**Metabolites in blood plasma of healthy human adults by untargeted GC-MS**

Plasma was collected from healthy adults who served as controls in a study searching for early blood biomarkers of type 1 diabetes. Small molecules were profiled by untargeted gas chromatography–mass spectrometry with electron ionisation, which detects volatile or derivatised compounds such as sugars, organic acids, amino acids, fatty acids and sterols.

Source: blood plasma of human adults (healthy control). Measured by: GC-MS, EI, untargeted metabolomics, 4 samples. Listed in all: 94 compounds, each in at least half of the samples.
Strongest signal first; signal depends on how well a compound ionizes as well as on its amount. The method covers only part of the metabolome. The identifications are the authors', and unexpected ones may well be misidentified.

1. Hexose
2. Cholesterol
3. Urea
4. Phosphoric acid
5. Lactic acid
6. Glycerol
7. Oleic acid
8. 1,5-Anhydrosorbitol
9. Glutamine
10. Linoleic acid
11. Citric acid or Isocitric acid
12. MG 18:0
13. Alanine
14. Uric acid
15. Lysine
16. Tyrosine
17. Threonine
18. Gluconic acid
19. Aminomalonic acid
20. Glycine
21. myo-Inositol
22. Dehydroascorbic acid
23. Phenylalanine
24. alpha-Tocopherol
25. Valine
26. Serine
27. 3-Hydroxybutyric acid
28. Tryptophan
29. Glutamic acid
30. Ornithine
31. Cellobiose
32. 2-Hydroxybutyric acid
33. Proline
34. Pyruvic acid
35. Threonic acid
36. Arachidonic acid
37. Asparagine
38. MG 16:0
39. Ketohexose
40. Histidine
41. Leucine or Isoleucine
42. Leucine
43. Palmitoleic acid
44. Glyceric acid
45. Pyrophosphate
46. Disaccharide
47. Threitol or Erythritol
48. Glycolic acid
49. Methionine
50. 2-Oxo-4-methylvaleric acid or 2-Oxo-3-methylvaleric acid
51. Hydroxyproline
52. Shikimic acid
53. Myristic acid
54. gamma-Tocopherol
55. Cystine; detected in 3 of 4
56. Erythronic acid
57. Caprylic acid
58. Glycerol 3-phosphate
59. Caffeine; detected in 3 of 4
60. N-Methylalanine or 2-Aminobutanoic acid
61. Maleic acid
62. 5-Methoxytryptamine or Serotonin; detected in 2 of 4
63. Pentitol
64. Malic acid
65. Lauric acid; detected in 3 of 4
66. Hypoxanthine
67. 2-Hydroxyvaleric acid
68. Ethanolamine
69. Aspartic acid
70. Docosahexaenoic acid; detected in 3 of 4
71. Quinic acid; detected in 3 of 4
72. Aldopentose
73. 2-Ketoisovaleric acid
74. 3-Indolepropionic acid; detected in 3 of 4
75. Heptadecanoic acid or Octadecanol; detected in 3 of 4
76. Capric acid; detected in 3 of 4
77. Nonanoic acid
78. Indoleacetic acid; detected in 3 of 4
79. 2-Oxoglutaric acid; detected in 2 of 4
80. Deoxyhexose; detected in 3 of 4
81. 3-Carboxy-4-methyl-5-propyl-2-furanpropanoic acid
82. Arachidic acid or 1-Heneicosanol; detected in 3 of 4
83. Pentonic acids
84. p-Cresol; detected in 3 of 4
85. Hippuric acid; detected in 2 of 4
86. 2-Hydroxyisobutyric acid; detected in 2 of 4
87. Phosphoethanolamine; detected in 2 of 4
88. Campesterol; detected in 2 of 4
89. 5-Hydroxylysine; detected in 3 of 4
90. Arginine or Citrulline; detected in 2 of 4
91. beta-Alanine; detected in 3 of 4
92. Fumaric acid; detected in 2 of 4
93. Hexose phosphate; detected in 2 of 4
94. 1-Methyltryptophan; detected in 2 of 4

Some features cannot be told apart by this method and are reported as pairs, such as leucine or isoleucine and citric or isocitric acid, and GC-MS signal is not directly proportional to concentration across different compounds.